== Hippocampal proteome of 3xTg-AD versus non-transgenic mice at circadian time 14 ==

The 3xTg-AD mouse carries three human disease mutations, in the amyloid precursor protein (Swedish variant), presenilin-1 and tau, and develops amyloid plaques and tau tangles. Here hippocampi from 3xTg-AD and non-transgenic mice were compared, both given only the drug vehicle, a cyclodextrin solution, for 20 days. Tissue was collected at circadian time 14, early in the animals' active night. Proteins were measured by label-free mass spectrometry.

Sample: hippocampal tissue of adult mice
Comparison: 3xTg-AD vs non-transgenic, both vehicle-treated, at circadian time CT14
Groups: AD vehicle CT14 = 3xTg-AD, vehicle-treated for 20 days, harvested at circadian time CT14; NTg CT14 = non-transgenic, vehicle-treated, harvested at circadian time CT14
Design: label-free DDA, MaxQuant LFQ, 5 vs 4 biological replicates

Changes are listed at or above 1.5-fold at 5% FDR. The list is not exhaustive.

Of 1365 proteins compared, 7 were higher and none lower in “AD vehicle CT14” than in “NTg CT14”.

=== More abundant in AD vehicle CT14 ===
App: 4x, 5/5 agree; Hebp1: 2.5x, 5/5 agree; Ivd: 2.3x, 5/5 agree; Nlgn3: 1.9x, 5/5 agree; Arl3: 1.8x, 5/5 agree; Glo1: 1.7x, 5/5 agree; Lgalsl: 1.6x, 5/5 agree.

The largest rise is in amyloid-beta precursor protein, which reflects the human APP transgene, detected through peptides it shares with the mouse protein. Heme-binding protein 1 also rises, and it has been linked to amyloid-related neuronal death. Because the transgenic line and its controls can differ in background alleles, single changes such as glyoxalase 1, whose gene copy number varies among mouse strains, may reflect genetics rather than disease.